# IGHV3-49 Immunoglobulin heavy variable 3-49, Homo sapiens

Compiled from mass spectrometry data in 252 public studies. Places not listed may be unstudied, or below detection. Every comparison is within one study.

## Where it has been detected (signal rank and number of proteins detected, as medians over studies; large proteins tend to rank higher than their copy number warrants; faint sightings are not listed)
  surgical drain fluid: rank 80 of 1700 (1 study)
  meninges: rank 160 of 3100 (1 study)
  drain fluid: rank 120 of 1500 (1 study)
  follicular fluid: rank 100 of 980 (1 study)
  tear fluid: rank 220 of 2400 (7 studies, 90 to 910)
  aortic valve: rank 290 of 3800 (1 study)
  gastric tumor stroma: rank 220 of 1500 (1 study)
  blood serum: rank 110 of 360 (27 studies, middle half 86 to 130)
  feces: rank 140 of 610 (1 study)
  synovial fluid: rank 110 of 310 (3 studies, 110 to 150)
  blood plasma: rank 120 of 340 (60 studies, middle half 95 to 150)
  gingival crevicular fluid (Homo sapiens with microbial community): rank 310 of 2500 (1 study)
  blood plasma (Homo sapiens with Severe acute respiratory syndrome coronavirus 2): rank 120 of 290 (1 study)
  dermal interstitial fluid: rank 160 of 480 (1 study)
  bronchoalveolar lavage fluid: rank 330 of 1900 (4 studies, 190 to 1000)
  aqueous humor: rank 230 of 740 (6 studies, 100 to 660)
  bile: rank 410 of 2000 (2 studies, 290 to 520)
  cerebrospinal fluid: rank 280 of 820 (22 studies, middle half 210 to 340)
  vitreous humor: rank 260 of 600 (2 studies, 190 to 320)
  saliva: rank 280 of 740 (7 studies, 180 to 650)
  wound fluid: rank 290 of 750 (1 study)
  amniotic fluid: rank 500 of 1700 (2 studies, 480 to 520)
  stool: rank 250 of 370 (1 study)
  saliva (microbial community with Homo sapiens): rank 450 of 1100 (1 study)
  blood: rank 410 of 950 (1 study)
  gastric tumor tissue immune cells: rank 550 of 1600 (1 study)
  sputum: rank 690 of 2200 (2 studies, 380 to 1000)
  ovary: rank 700 of 2300 (1 study)
  urine: rank 640 of 1700 (6 studies, 360 to 1000)
  sonicate fluid: rank 670 of 1900 (2 studies, 590 to 750)
  colorectal tumor: rank 1400 of 8000 (2 studies, 1200 to 1600)
  skull: rank 1000 of 4200 (2 studies, 78 to 2000)
  gastric tumor tissue: rank 630 of 1500 (1 study)
  gingival crevicular fluid: rank 500 of 880 (1 study)
  feces (microbial community with Homo sapiens): rank 690 of 1600 (1 study)
  nasal secretions: rank 650 of 1400 (1 study)
  uterine fluid: rank 890 of 2400 (1 study)
  carotid atherosclerotic plaque: rank 1200 of 4400 (1 study)
  lymph node perfusate: rank 750 of 1500 (1 study)
  breast: rank 700 of 1300 (2 studies, 680 to 730)
  mitral valve: rank 1100 of 3000 (1 study)
  thoracic aorta: rank 1700 of 6800 (1 study)
  femoral artery: rank 1300 of 3600 (1 study)
  adrenal gland: rank 1800 of 6900 (2 studies, 1700 to 1800)
  intervertebral disc: rank 800 of 1400 (1 study)
  metastatic pancreatic ductal adenocarcinoma tumor: rank 1800 of 7000 (1 study)
  ocular surface: rank 920 of 1600 (1 study)
  tumor interstitial fluid: rank 1100 of 2200 (1 study)
  right atrial appendage: rank 1600 of 3900 (1 study)
  thyroid gland: rank 1700 of 4100 (2 studies, 1500 to 1900)
  placenta: rank 1300 of 2500 (1 study)
  skeletal muscle: rank 1900 of 4400 (4 studies, 800 to 2300)
  skin: rank 1700 of 3400 (7 studies, 670 to 3400)
  head and neck squamous cell carcinoma tumor: rank 2800 of 9200 (1 study)
  ovarian tumor: rank 2500 of 7300 (3 studies, 1600 to 4800)
  lung: rank 2800 of 8800 (3 studies, 2300 to 3500)
  myocardium: rank 1700 of 2800 (1 study)
  carotid artery: rank 1500 of 2200 (1 study)
  oral squamous cell carcinoma: rank 2200 of 4600 (1 study)
  medulloblastoma tumor: rank 3000 of 8300 (1 study)
  olfactory mucosa: rank 1900 of 3300 (1 study)
  vertebra: rank 2500 of 5700 (1 study)
  lung tumor: rank 2400 of 5100 (2 studies, 2400 to 2500)
  breast tumor: rank 2300 of 4100 (3 studies, 1800 to 3000)
  pelvis: rank 2700 of 5400 (1 study)
  left ventricle: rank 2600 of 5300 (4 studies, 1900 to 4000)
  anterior lens capsule: rank 2800 of 5500 (1 study)
  pancreatic tumor: rank 3500 of 8200 (2 studies, 3400 to 3600)
  colon: rank 2800 of 4800 (3 studies, 1200 to 3500)
  jejunal mucosa: rank 3300 of 6400 (1 study)
  liver: rank 3200 of 6100 (5 studies, 2500 to 3600)
  brain: rank 3300 of 6300 (1 study)
  melanoma: rank 3500 of 6100 (2 studies, 2000 to 5000)
  medulloblastoma: rank 3900 of 7700 (2 studies, 2900 to 5000)
  pancreatic stroma: rank 3300 of 5300 (1 study)
  pancreas: rank 3600 of 6400 (1 study)
  kidney tubules: rank 3300 of 5000 (1 study)
  esophagus: rank 3800 of 5900 (2 studies, 3600 to 4000)
  synovial membrane: rank 4300 of 7000 (1 study)
  colon goblet cells: rank 4400 of 6800 (1 study)
  kidney tubulointerstitium: rank 4500 of 6800 (1 study)

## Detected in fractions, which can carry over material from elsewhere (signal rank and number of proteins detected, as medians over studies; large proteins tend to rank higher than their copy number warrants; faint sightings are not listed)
  saliva, extracellular vesicles: rank 77 of 660 (1 study)
  blood plasma, extracellular vesicles: rank 120 of 870 (6 studies, 27 to 280)
  blood plasma, depleted of abundant proteins: rank 200 of 1600 (4 studies, 47 to 910)
  urine, extracellular vesicles: rank 370 of 2800 (2 studies, 310 to 430)
  cerebrospinal fluid, bead-enriched fraction: rank 220 of 880 (1 study)
  ascites, extracellular vesicles: rank 740 of 2900 (1 study)

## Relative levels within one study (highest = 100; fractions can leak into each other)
  fractions of blood plasma: extracellular vesicles 100, whole 42, depleted of abundant proteins 3
  gastric tumor stroma 100, gastric tumor tissue immune cells 25, gastric tumor tissue 22

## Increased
  12 months of age vs 3 months of age [serum from infants in a mother-infant cohort]: 2.1-fold (n=22)
  inflamed Crohn's disease vs non-IBD control [colon mucosa from surgical resections of humans]: 4.4-fold (n=8)
  non-peripartum cardiomyopathy vs healthy donors [left ventricular myocardium of adult women]: 1.9-fold (n=4)
  CKD stage 3 vs healthy controls [urine of adult people]: 6.7-fold (n=6)
  CKD stage 5 vs healthy controls [urine of adult people]: 9.8-fold (n=6)
  CKD stage 5 vs CKD stage 1 [urine of adult people]: 3.5-fold (n=9)
  recipients 4 weeks after transplantation vs donors before transplantation [urine of people in living kidney transplantation]: 1.9-fold (n=23)
  reconditioning with whole blood vs decellularized [tissue-engineered human veins]: 5.5-fold (n=15)

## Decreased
  adrenocortical tumour vs normal adrenal tissue [adrenal gland tissue from children]: 2.2-fold (n=32)
  7 days storage vs immediate processing, citrate tube [large extracellular vesicles isolated from blood plasma of healthy adults]: 16-fold (n=3)
  postoperative leakage vs no leakage, day 1 after surgery [postoperative abdominal drain fluid from patients after pancreatic surgery]: 1.6-fold (n=14)
  postoperative leakage vs no leakage, day 3 after surgery [postoperative abdominal drain fluid from patients after pancreatic surgery]: 1.9-fold (n=14)

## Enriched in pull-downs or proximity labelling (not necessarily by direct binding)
  streptolysin O pull-down vs GFP pull-down [pooled human plasma affinity-enriched on Strep-Tactin resin with a tagged bait]: 3.9-fold (n=3, technical repeats)
  streptolysin O pull-down vs GFP alone, undiluted plasma [Strep-Tactin pull-downs from pooled human blood plasma]: 9-fold (n=3, technical repeats)
  C5a peptidase pull-down vs GFP alone, undiluted plasma [Strep-Tactin pull-downs from pooled human blood plasma]: 4.8-fold (n=3, technical repeats)
  streptolysin O pull-down vs GFP alone, plasma diluted to 50% [Strep-Tactin pull-downs from pooled human blood plasma]: 4.2-fold (n=3, technical repeats)
  C5a peptidase pull-down vs GFP alone, plasma diluted to 50% [Strep-Tactin pull-downs from pooled human blood plasma]: 4-fold (n=3, technical repeats)

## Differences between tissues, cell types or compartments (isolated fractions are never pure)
  EV-rich SEC fraction vs bulk protein SEC fraction [Homo sapiens ascites]: 4.7-fold lower (n=12)
  immune-enriched vs tumor-enriched cellular neighborhood [archival FFPE triple-negative breast cancer tissue, laser-microdissected cellular neighborhoods]: 2.8-fold higher (n=4)
  tumor cell regions vs cancer-associated fibroblast regions [Homo sapiens]: 4.2-fold lower (n=3)
  whole adipose tissue vs stromal vascular fraction [Homo sapiens]: 2.1-fold higher (n=7)